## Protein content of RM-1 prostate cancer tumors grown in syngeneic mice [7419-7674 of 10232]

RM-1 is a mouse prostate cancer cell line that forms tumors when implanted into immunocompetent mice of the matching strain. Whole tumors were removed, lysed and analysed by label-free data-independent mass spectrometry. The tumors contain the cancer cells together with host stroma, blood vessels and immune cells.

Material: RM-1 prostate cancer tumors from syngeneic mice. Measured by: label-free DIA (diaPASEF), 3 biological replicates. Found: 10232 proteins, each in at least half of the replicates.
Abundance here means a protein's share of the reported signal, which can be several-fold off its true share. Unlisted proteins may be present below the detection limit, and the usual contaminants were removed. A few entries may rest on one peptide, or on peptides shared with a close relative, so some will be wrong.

| Gene | Accession | Description | Amount (ppm) | Detected in |
| --- | --- | --- | --- | --- |
| Slc29a2 | Q61672 | Equilibrative nucleoside transporter 2 | 4.2 | 3/3 |
| Slc41a3 | Q921R8 | Solute carrier family 41 member 3 | 4.2 | 3/3 |
| Fn3krp | Q8K274 | Ketosamine-3-kinase | 4.2 | 3/3 |
| Pet100 | P0DJE0 | Protein PET100 homolog, mitochondrial | 4.2 | 3/3 |
| Snx24 | Q9CRB0 | Sorting nexin-24 | 4.2 | 3/3 |
| Supt20h | Q7TT00 | Transcription factor SPT20 homolog | 4.2 | 3/3 |
| Rab28 | Q99KL7 | Ras-related protein Rab-28 | 4.2 | 3/3 |
| Id3 | P41133 | DNA-binding protein inhibitor ID-3 | 4.2 | 3/3 |
| Lrif1 | Q8CDD9 | Ligand-dependent nuclear receptor-interacting factor 1 | 4.2 | 3/3 |
| Nfatc3 | P97305 | Nuclear factor of activated T-cells, cytoplasmic 3 | 4.2 | 3/3 |
| Fastkd1 | Q6DI86 | FAST kinase domain-containing protein 1, mitochondrial | 4.2 | 3/3 |
| Lix1l | Q8BQ89 | LIX1-like protein | 4.2 | 3/3 |
| Prg4 | Q9JM99 | Proteoglycan 4 | 4.2 | 3/3 |
| Rufy4 | Q3TYX8 | RUN and FYVE domain-containing protein 4 | 4.2 | 3/3 |
| Clock | O08785 | Circadian locomoter output cycles protein kaput | 4.2 | 3/3 |
| Lipt1 | Q8VCM4 | Lipoyl amidotransferase LIPT1, mitochondrial | 4.2 | 3/3 |
| Mblac2 | Q8BL86 | Acyl-coenzyme A thioesterase MBLAC2 | 4.2 | 3/3 |
| Bach2 | P97303 | Transcription regulator protein BACH2 | 4.2 | 3/3 |
| Vgll4 | Q80V24 | Transcription cofactor vestigial-like protein 4 | 4.2 | 3/3 |
| Mfap3 | Q922T2 | Microfibril-associated glycoprotein 3 | 4.2 | 3/3 |
| Slc35f2 | Q7TML3 | Solute carrier family 35 member F2 | 4.2 | 3/3 |
| Pbx3 | O35317 | Pre-B-cell leukemia transcription factor 3 | 4.2 | 3/3 |
| Krit1 | Q6S5J6 | Krev interaction trapped protein 1 | 4.2 | 3/3 |
| Znf22 | Q9ERU3 | Zinc finger protein 22 | 4.2 | 3/3 |
| Pomt1 | Q8R2R1 | Protein O-mannosyl-transferase 1 | 4.2 | 3/3 |
| Znf428 | Q8C1M2 | Zinc finger protein 428 | 4.2 | 3/3 |
| Dlg5 | E9Q9R9 | Disks large homolog 5 | 4.2 | 3/3 |
| Q8BGC1 | Q8BGC1 | UPF0489 protein C5orf22 homolog | 4.2 | 3/3 |
| Lrig2 | Q52KR2 | Leucine-rich repeats and immunoglobulin-like domains protein 2 | 4.2 | 3/3 |
| Ca4 | Q64444 | Carbonic anhydrase 4 | 4.2 | 3/3 |
| Mns1 | Q61884 | Meiosis-specific nuclear structural protein 1 | 4.2 | 3/3 |
| Znf143 | O70230 | Zinc finger protein 143 | 4.2 | 3/3 |
| Tgs1 | Q923W1 | Trimethylguanosine synthase | 4.1 | 3/3 |
| Dvl1 | P51141 | Segment polarity protein dishevelled homolog DVL-1 | 4.1 | 3/3 |
| Mmp10 | O55123 | Stromelysin-2 | 4.1 | 3/3 |
| Hmgcr | Q01237 | 3-hydroxy-3-methylglutaryl-coenzyme A reductase | 4.1 | 3/3 |
| Wdr83os | Q6ZWX0 | PAT complex subunit Asterix | 4.1 | 3/3 |
| Evi2b | Q8VD58 | Protein EVI2B | 4.1 | 3/3 |
| Pik3r6 | Q3U6Q4 | Phosphoinositide 3-kinase regulatory subunit 6 | 4.1 | 2/3 |
| Poc1a | Q8JZX3 | POC1 centriolar protein homolog A | 4.1 | 3/3 |
| Them6 | Q80ZW2 | Protein THEM6 | 4.1 | 3/3 |
| Kyat1 | Q8BTY1 | Kynurenine--oxoglutarate transaminase 1 | 4.1 | 3/3 |
| Uri1 | Q3TLD5 | Unconventional prefoldin RPB5 interactor | 4.1 | 3/3 |
| Pan3 | Q640Q5 | PAN2-PAN3 deadenylation complex subunit Pan3 | 4.1 | 3/3 |
| Kmt2b | O08550 | Histone-lysine N-methyltransferase 2B | 4.1 | 3/3 |
| H3-5 | P02301 | Histone H3.3C | 4.1 | 3/3 |
| Cklf | Q9DAS1 | Chemokine-like factor | 4.1 | 3/3 |
| Kansl2 | Q8BQR4 | KAT8 regulatory NSL complex subunit 2 | 4.1 | 3/3 |
| Tti2 | Q8BGV4 | TELO2-interacting protein 2 | 4.1 | 3/3 |
| Arhgef4 | Q7TNR9 | Rho guanine nucleotide exchange factor 4 | 4.1 | 2/3 |
| Slc25a31 | Q3V132 | ADP/ATP translocase 4 | 4.1 | 3/3 |
| Phospho2 | Q9D9M5 | Pyridoxal phosphate phosphatase PHOSPHO2 | 4.1 | 3/3 |
| Septin4 | P28661 | Septin-4 | 4.1 | 3/3 |
| Stxbp4 | Q9WV89 | Syntaxin-binding protein 4 | 4.1 | 3/3 |
| Camsap2 | Q8C1B1 | Calmodulin-regulated spectrin-associated protein 2 | 4.1 | 3/3 |
| Slc52a2 | Q9D8F3 | Solute carrier family 52, riboflavin transporter, member 2 | 4.1 | 3/3 |
| Cyp2e1 | Q05421 | Cytochrome P450 2E1 | 4.1 | 3/3 |
| Gna12 | P27600 | Guanine nucleotide-binding protein subunit alpha-12 | 4.1 | 3/3 |
| Pkp4 | Q68FH0 | Plakophilin-4 | 4.1 | 3/3 |
| Rhbdf2 | Q80WQ6 | Inactive rhomboid protein 2 | 4.1 | 3/3 |
| Cdk5rap2 | Q8K389 | CDK5 regulatory subunit-associated protein 2 | 4.1 | 3/3 |
| Ptpn13 | Q64512 | Tyrosine-protein phosphatase non-receptor type 13 | 4.1 | 3/3 |
| Dipk2a | Q3USZ8 | Divergent protein kinase domain 2A | 4.1 | 3/3 |
| Maf1 | Q9D0U6 | Repressor of RNA polymerase III transcription MAF1 homolog | 4.1 | 3/3 |
| Ccdc9b | A3KGF9 | Coiled-coil domain-containing protein 9B | 4.1 | 3/3 |
| Marchf6 | Q6ZQ89 | E3 ubiquitin-protein ligase MARCHF6 | 4.1 | 3/3 |
| Crybg3 | Q80W49 | Beta/gamma crystallin domain-containing protein 3 | 4.1 | 3/3 |
| Zbtb7b | Q64321 | Zinc finger and BTB domain-containing protein 7B | 4.1 | 3/3 |
| Cyp1b1 | Q64429 | Cytochrome P450 1B1 | 4.1 | 3/3 |
| Cdc42se1 | Q8BHL7 | CDC42 small effector protein 1 | 4.1 | 3/3 |
| Q8R092 | Q8R092 | Protein C1orf43 homolog | 4.1 | 3/3 |
| Mettl21A | Q9CQL0 | Protein N-lysine methyltransferase METTL21A | 4.1 | 3/3 |
| Hmbox1 | Q8BJA3 | Homeobox-containing protein 1 | 4.1 | 3/3 |
| Sparcl1 | P70663 | SPARC-like protein 1 | 4.1 | 3/3 |
| Zcrb1 | Q9CZ96 | Zinc finger CCHC-type and RNA-binding motif-containing protein 1 | 4.1 | 3/3 |
| Rnf149 | Q3U2C5 | E3 ubiquitin-protein ligase RNF149 | 4.1 | 3/3 |
| Eef2k | O08796 | Eukaryotic elongation factor 2 kinase | 4.1 | 3/3 |
| Ccdc117 | Q6PB51 | Coiled-coil domain-containing protein 117 | 4.1 | 3/3 |
| Arl15 | Q8BGR6 | ADP-ribosylation factor-like protein 15 | 4.1 | 3/3 |
| H2-L | P01897 | H-2 class I histocompatibility antigen, L-D alpha chain | 4.1 | 3/3 |
| Jmjd7 | P0C872 | Bifunctional peptidase and (3S)-lysyl hydroxylase Jmjd7 | 4.1 | 3/3 |
| Spn | P15702 | Leukosialin | 4.1 | 3/3 |
| Znf106 | O88466 | Zinc finger protein 106 | 4.1 | 3/3 |
| P01671 | P01671 | Ig kappa chain V-III region PC 7175 | 4.1 | 3/3 |
| Dcbld2 | Q91ZV3 | Discoidin, CUB and LCCL domain-containing protein 2 | 4.1 | 3/3 |
| Rlim | Q9WTV7 | E3 ubiquitin-protein ligase RLIM | 4 | 3/3 |
| Plekhh2 | Q8C115 | Pleckstrin homology domain-containing family H member 2 | 4 | 3/3 |
| Abi3 | Q8BYZ1 | ABI gene family member 3 | 4 | 3/3 |
| Tmcc3 | Q8R310 | Transmembrane and coiled-coil domain protein 3 | 4 | 3/3 |
| Ramac | Q9CQY2 | RNA guanine-N7 methyltransferase activating subunit | 4 | 3/3 |
| Mmp12 | P34960 | Macrophage metalloelastase | 4 | 3/3 |
| Frk | Q922K9 | Tyrosine-protein kinase FRK | 4 | 3/3 |
| Khnyn | Q80U38 | Protein KHNYN | 4 | 3/3 |
| Rab40c | Q8VHQ4 | Ras-related protein Rab-40C | 4 | 3/3 |
| Bcam | Q9R069 | Basal cell adhesion molecule | 4 | 3/3 |
| Fbxl4 | Q8BH70 | F-box/LRR-repeat protein 4 | 4 | 3/3 |
| Evc2 | Q8K1G2 | Limbin | 4 | 3/3 |
| Ndel1 | Q9ERR1 | Nuclear distribution protein nudE-like 1 | 4 | 3/3 |
| Mtmr1 | Q9Z2C4 | Phosphatidylinositol-3-phosphate phosphatase MTMR1 | 4 | 3/3 |
| Spc25 | Q3UA16 | Kinetochore protein Spc25 | 4 | 3/3 |
| P01680 | P01680 | Ig kappa chain V-IV region S107B | 4 | 3/3 |
| Mnd1 | Q8K396 | Meiotic nuclear division protein 1 homolog | 4 | 3/3 |
| Pmm1 | O35621 | Phosphomannomutase 1 | 4 | 3/3 |
| Pik3cb | Q8BTI9 | Phosphatidylinositol 4,5-bisphosphate 3-kinase catalytic subunit beta isoform | 4 | 3/3 |
| Rnf128 | Q9D304 | E3 ubiquitin-protein ligase RNF128 | 4 | 3/3 |
| Icmt | Q9EQK7 | Protein-S-isoprenylcysteine O-methyltransferase | 4 | 3/3 |
| Sec14l1 | A8Y5H7 | SEC14-like protein 1 | 4 | 3/3 |
| Myl3 | P09542 | Myosin light chain 3 | 4 | 2/3 |
| Sh3bp5 | Q9Z131 | SH3 domain-binding protein 5 | 4 | 3/3 |
| Abcb1a | P21447 | ATP-dependent translocase ABCB1 | 4 | 3/3 |
| Tlr3 | Q99MB1 | Toll-like receptor 3 | 4 | 3/3 |
| Tmem231 | Q3U284 | Transmembrane protein 231 | 4 | 3/3 |
| Castor2 | Q8CAB8 | Cytosolic arginine sensor for mTORC1 subunit 2 | 4 | 3/3 |
| Rab3il1 | Q8VDV3 | Guanine nucleotide exchange factor for Rab-3A | 4 | 3/3 |
| Rnf220 | Q6PDX6 | E3 ubiquitin-protein ligase Rnf220 | 4 | 3/3 |
| Bace1 | P56818 | Beta-secretase 1 | 4 | 3/3 |
| Faap100 | A2ACJ2 | Fanconi anemia core complex-associated protein 100 | 4 | 3/3 |
| Eapp | Q5BU09 | E2F-associated phosphoprotein | 4 | 3/3 |
| Usp28 | Q5I043 | Ubiquitin carboxyl-terminal hydrolase 28 | 4 | 3/3 |
| Ofd1 | Q80Z25 | Centriole and centriolar satellite protein OFD1 | 4 | 3/3 |
| Trub2 | Q91WG3 | Pseudouridylate synthase TRUB2, mitochondrial | 4 | 3/3 |
| Pcbd1 | P61458 | Pterin-4-alpha-carbinolamine dehydratase | 4 | 3/3 |
| Shank3 | Q4ACU6 | SH3 and multiple ankyrin repeat domains protein 3 | 4 | 3/3 |
| Ly96 | Q9JHF9 | Lymphocyte antigen 96 | 4 | 3/3 |
| Slc14a1 | Q8VHL0 | Urea transporter 1 | 4 | 3/3 |
| Dnai4 | E9PYY5 | Dynein axonemal intermediate chain 4 | 3.9 | 2/3 |
| Mknk1 | O08605 | MAP kinase-interacting serine/threonine-protein kinase 1 | 3.9 | 3/3 |
| Znf451 | Q8C0P7 | E3 SUMO-protein ligase ZNF451 | 3.9 | 3/3 |
| S100pbp | Q9D5K4 | S100P-binding protein | 3.9 | 3/3 |
| Alkbh2 | Q6P6J4 | DNA oxidative demethylase ALKBH2 | 3.9 | 3/3 |
| Whr1 | Q9JHN8 | Winged helix repair factor 1 | 3.9 | 3/3 |
| Havcr2 | Q8VIM0 | Hepatitis A virus cellular receptor 2 homolog | 3.9 | 3/3 |
| B1ARW8 | B1ARW8 | Uncharacterized protein C1orf122 homolog | 3.9 | 3/3 |
| Zdhhc15 | Q8BGJ0 | Palmitoyltransferase ZDHHC15 | 3.9 | 2/3 |
| Znf24 | Q91VN1 | Zinc finger protein 24 | 3.9 | 3/3 |
| Btc | Q05928 | Probetacellulin | 3.9 | 3/3 |
| Rpap2 | Q8VC34 | Putative RNA polymerase II subunit B1 CTD phosphatase Rpap2 | 3.9 | 3/3 |
| Sugp2 | Q8CH09 | SURP and G-patch domain-containing protein 2 | 3.9 | 3/3 |
| Ccne1 | Q61457 | G1/S-specific cyclin-E1 | 3.9 | 3/3 |
| Fem1aa | Q9Z2G1 | Protein fem-1 homolog A-A | 3.9 | 3/3 |
| Trpm7 | Q923J1 | Transient receptor potential cation channel subfamily M member 7 | 3.9 | 3/3 |
| Tmem38b | Q9DAV9 | Trimeric intracellular cation channel type B | 3.9 | 3/3 |
| Tanc2 | A2A690 | Protein TANC2 | 3.9 | 3/3 |
| Sirt4 | Q8R216 | NAD-dependent protein lipoamidase sirtuin-4, mitochondrial | 3.9 | 3/3 |
| Ing3 | Q8VEK6 | Inhibitor of growth protein 3 | 3.9 | 3/3 |
| Nudt17 | Q9CWD3 | m7GpppN-mRNA hydrolase NUDT17 | 3.9 | 3/3 |
| Znf48 | Q3US17 | Zinc finger protein 48 | 3.9 | 3/3 |
| Myct1 | Q8R411 | Myc target protein 1 | 3.9 | 3/3 |
| Tirap | Q99JY1 | Toll/interleukin-1 receptor domain-containing adapter protein | 3.9 | 3/3 |
| Mtmr10 | Q7TPM9 | Myotubularin-related protein 10 | 3.9 | 3/3 |
| Ccdc91 | Q9D8L5 | Coiled-coil domain-containing protein 91 | 3.9 | 3/3 |
| Ndufa4l2 | Q4FZG9 | NADH dehydrogenase [ubiquinone] 1 alpha subcomplex subunit 4-like 2 | 3.9 | 3/3 |
| Satb2 | Q8VI24 | DNA-binding protein SATB2 | 3.9 | 3/3 |
| Ankrd49 | Q8VE42 | Ankyrin repeat domain-containing protein 49 | 3.9 | 3/3 |
| Thbs2 | Q03350 | Thrombospondin-2 | 3.9 | 3/3 |
| Stard4 | Q99JV5 | StAR-related lipid transfer protein 4 | 3.9 | 3/3 |
| Bfar | Q8R079 | Bifunctional apoptosis regulator | 3.9 | 3/3 |
| Zbtb1 | Q91VL9 | Zinc finger and BTB domain-containing protein 1 | 3.9 | 3/3 |
| Esco2 | Q8CIB9 | N-acetyltransferase ESCO2 | 3.9 | 3/3 |
| Cdc42ep2 | Q8JZX9 | Cdc42 effector protein 2 | 3.9 | 3/3 |
| Tmem184b | Q8BG09 | Transmembrane protein 184B | 3.9 | 3/3 |
| Elf1 | Q60775 | ETS-related transcription factor Elf-1 | 3.9 | 3/3 |
| Desi1 | Q9CQT7 | Desumoylating isopeptidase 1 | 3.9 | 3/3 |
| Cdca7l | Q922M5 | Cell division cycle-associated 7-like protein | 3.9 | 3/3 |
| Eno2 | P17183 | Gamma-enolase | 3.9 | 2/3 |
| Lyst | P97412 | Lysosomal-trafficking regulator | 3.9 | 3/3 |
| Q80X32 | Q80X32 | UPF0461 protein C5orf24 homolog | 3.9 | 3/3 |
| Pex2 | P55098 | Peroxisome biogenesis factor 2 | 3.9 | 3/3 |
| Il6ra | P22272 | Interleukin-6 receptor subunit alpha | 3.9 | 3/3 |
| Dis3l | Q8C0S1 | DIS3-like exonuclease 1 | 3.9 | 3/3 |
| Dhx40 | Q6PE54 | Probable ATP-dependent RNA helicase DHX40 | 3.9 | 3/3 |
| Setd6 | Q9CWY3 | N-lysine methyltransferase SETD6 | 3.9 | 3/3 |
| Lipt2 | Q9D009 | Octanoyl-[acyl-carrier-protein]:protein N-octanoyltransferase LIPT2, mitochondrial | 3.9 | 3/3 |
| Prmt9 | Q3U3W5 | Protein arginine N-methyltransferase 9 | 3.9 | 3/3 |
| Adnp2 | Q8CHC8 | Activity-dependent neuroprotector homeobox protein 2 | 3.9 | 3/3 |
| Ctla2a | P12399 | Protein CTLA-2-alpha | 3.9 | 3/3 |
| Zscan26 | Q5RJ54 | Zinc finger and SCAN domain-containing protein 26 | 3.8 | 3/3 |
| Actr3b | Q641P0 | Actin-related protein 3B | 3.8 | 3/3 |
| Spidr | Q8BGX7 | DNA repair-scaffolding protein | 3.8 | 3/3 |
| Leprotl1 | Q9CQ74 | Leptin receptor overlapping transcript-like 1 | 3.8 | 3/3 |
| Akap12 | Q9WTQ5 | A-kinase anchor protein 12 | 3.8 | 3/3 |
| Fbrs | Q8R089 | Probable fibrosin-1 | 3.8 | 3/3 |
| Cop1 | Q9R1A8 | E3 ubiquitin-protein ligase COP1 | 3.8 | 3/3 |
| Pja2 | Q80U04 | E3 ubiquitin-protein ligase Praja-2 | 3.8 | 3/3 |
| Mbip | Q99LQ1 | MAP3K12-binding inhibitory protein 1 | 3.8 | 3/3 |
| Nfil3 | O08750 | Nuclear factor interleukin-3-regulated protein | 3.8 | 3/3 |
| Matn2 | O08746 | Matrilin-2 | 3.8 | 3/3 |
| Cd300lb | Q3U497 | CMRF35-like molecule 7 | 3.8 | 2/3 |
| Snx11 | Q91WL6 | Sorting nexin-11 | 3.8 | 3/3 |
| Treml1 | Q8K558 | Trem-like transcript 1 protein | 3.8 | 3/3 |
| Q9DAY5 | Q9DAY5 | UPF0669 protein C6orf120 homolog | 3.8 | 3/3 |
| P01801 | P01801 | Ig heavy chain V-III region J606 | 3.8 | 3/3 |
| Prr12 | E9PYL2 | Proline-rich protein 12 | 3.8 | 3/3 |
| Shprh | Q7TPQ3 | E3 ubiquitin-protein ligase SHPRH | 3.8 | 3/3 |
| Rgs3 | Q9DC04 | Regulator of G-protein signaling 3 | 3.8 | 3/3 |
| Acss1 | Q99NB1 | Acetyl-coenzyme A synthetase 2-like, mitochondrial | 3.8 | 3/3 |
| Sirt7 | Q8BKJ9 | NAD-dependent protein deacetylase sirtuin-7 | 3.8 | 3/3 |
| Sdhaf2 | Q8C6I2 | Succinate dehydrogenase assembly factor 2, mitochondrial | 3.8 | 3/3 |
| Tysnd1 | Q9DBA6 | Peroxisomal leader peptide-processing protease | 3.8 | 3/3 |
| Pimreg | Q8BFY7 | Protein PIMREG | 3.8 | 3/3 |
| Tlr9 | Q9EQU3 | Toll-like receptor 9 | 3.8 | 3/3 |
| Mast3 | Q3U214 | Microtubule-associated serine/threonine-protein kinase 3 | 3.8 | 3/3 |
| Sgk2 | Q9QZS5 | Serine/threonine-protein kinase Sgk2 | 3.8 | 3/3 |
| Snx25 | Q3ZT31 | Sorting nexin-25 | 3.8 | 3/3 |
| Cpn1 | Q9JJN5 | Carboxypeptidase N catalytic chain | 3.8 | 3/3 |
| Itpk1 | Q8BYN3 | Inositol-tetrakisphosphate 1-kinase | 3.8 | 3/3 |
| Traf4 | Q61382 | TNF receptor-associated factor 4 | 3.8 | 3/3 |
| Tmem208 | Q9CR96 | Transmembrane protein 208 | 3.8 | 3/3 |
| Hrh1 | P70174 | Histamine H1 receptor | 3.8 | 3/3 |
| Rdh12 | Q8BYK4 | Retinol dehydrogenase 12 | 3.8 | 3/3 |
| Rnf135 | Q9CWS1 | E3 ubiquitin-protein ligase RNF135 | 3.8 | 3/3 |
| Tmem120b | Q3TA38 | Transmembrane protein 120B | 3.8 | 3/3 |
| Svbp | Q99LQ4 | Small vasohibin-binding protein | 3.8 | 3/3 |
| Uba52 | P62984 | Ubiquitin-ribosomal protein eL40 fusion protein | 3.8 | 3/3 |
| Arl13b | Q640N2 | ADP-ribosylation factor-like protein 13B | 3.8 | 3/3 |
| Dync2i2 | Q5U4F6 | Cytoplasmic dynein 2 intermediate chain 2 | 3.8 | 3/3 |
| Rnf11 | Q9QYK7 | RING finger protein 11 | 3.8 | 3/3 |
| Zdhhc7 | Q91WU6 | Palmitoyltransferase ZDHHC7 | 3.8 | 3/3 |
| Mpnd | Q3TV65 | MPN domain-containing protein | 3.8 | 3/3 |
| Rnf5 | O35445 | E3 ubiquitin-protein ligase RNF5 | 3.8 | 3/3 |
| Cep44 | Q5HZK1 | Centrosomal protein of 44 kDa | 3.8 | 3/3 |
| Rpe | Q8VEE0 | Ribulose-phosphate 3-epimerase | 3.8 | 3/3 |
| Pbx1 | P41778 | Pre-B-cell leukemia transcription factor 1 | 3.8 | 3/3 |
| Ezh1 | P70351 | Histone-lysine N-methyltransferase EZH1 | 3.8 | 3/3 |
| Dpp4 | P28843 | Dipeptidyl peptidase 4 | 3.8 | 3/3 |
| Mon1a | Q6PDG8 | Vacuolar fusion protein MON1 homolog A | 3.8 | 3/3 |
| Nr2c1 | Q505F1 | Nuclear receptor subfamily 2 group C member 1 | 3.8 | 3/3 |
| Dcaf15 | Q6PFH3 | DDB1- and CUL4-associated factor 15 | 3.7 | 3/3 |
| Dpy19l4 | A2AJQ3 | Probable C-mannosyltransferase DPY19L4 | 3.7 | 3/3 |
| Ugcg | O88693 | Ceramide glucosyltransferase | 3.7 | 3/3 |
| Kctd9 | Q80UN1 | BTB/POZ domain-containing protein KCTD9 | 3.7 | 3/3 |
| Itga4 | Q00651 | Integrin alpha-4 | 3.7 | 3/3 |
| Tp53bp2 | Q8CG79 | Apoptosis-stimulating of p53 protein 2 | 3.7 | 3/3 |
| Slc2a8 | Q9JIF3 | Solute carrier family 2, facilitated glucose transporter member 8 | 3.7 | 3/3 |
| Ndfip2 | Q91ZP6 | NEDD4 family-interacting protein 2 | 3.7 | 3/3 |
| Dennd1b | Q3U1T9 | DENN domain-containing protein 1B | 3.7 | 3/3 |
| Rhbdd3 | Q8BP97 | Rhomboid domain-containing protein 3 | 3.7 | 3/3 |
| Parp16 | Q7TMM8 | Protein mono-ADP-ribosyltransferase PARP16 | 3.7 | 3/3 |
| Uqcr11 | Q9CPX8 | Cytochrome b-c1 complex subunit 10 | 3.7 | 3/3 |
| Arel1 | Q8CHG5 | Apoptosis-resistant E3 ubiquitin protein ligase 1 | 3.7 | 3/3 |
| Lrrc25 | Q8K1T1 | Leucine-rich repeat-containing protein 25 | 3.7 | 3/3 |
| Tmem184c | Q3TPR7 | Transmembrane protein 184C | 3.7 | 3/3 |
| Crim1 | Q9JLL0 | Cysteine-rich motor neuron 1 protein | 3.7 | 3/3 |
| Vps13b | Q80TY5 | Intermembrane lipid transfer protein VPS13B | 3.7 | 3/3 |
| Sncg | Q9Z0F7 | Gamma-synuclein | 3.7 | 3/3 |
| Appbp2 | Q9DAX9 | Amyloid protein-binding protein 2 | 3.7 | 3/3 |
| Nfib | P97863 | Nuclear factor 1 B-type | 3.7 | 3/3 |
| Sergef | Q80YD6 | Secretion-regulating guanine nucleotide exchange factor | 3.7 | 3/3 |
| Fktn | Q8R507 | Ribitol-5-phosphate transferase FKTN | 3.7 | 3/3 |
| Deup1 | Q7M6Y5 | Deuterosome assembly protein 1 | 3.7 | 3/3 |
| Snta1 | Q61234 | Alpha-1-syntrophin | 3.7 | 3/3 |
| Lyplal1 | Q3UFF7 | Lysophospholipase-like protein 1 | 3.7 | 3/3 |
| Igsf1 | Q7TQA1 | Immunoglobulin superfamily member 1 | 3.7 | 3/3 |
| Hdac5 | Q9Z2V6 | Histone deacetylase 5 | 3.7 | 3/3 |
| Trarg1 | Q8C838 | Trafficking regulator of GLUT4 1 | 3.7 | 3/3 |
| Pcolce2 | Q8R4W6 | Procollagen C-endopeptidase enhancer 2 | 3.7 | 3/3 |